**Cytochrome b (MT-CYB), Equus caballus [P48665]**

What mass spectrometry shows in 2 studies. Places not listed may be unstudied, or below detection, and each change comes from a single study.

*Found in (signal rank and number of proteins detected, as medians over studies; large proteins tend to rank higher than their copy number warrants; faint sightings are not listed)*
  left atrium; rank 1600 of 3100 (1 study)
  right atrium; rank 1700 of 3000 (1 study)
  left ventricle; rank 2200 of 3600 (2 studies, 1600 to 2900)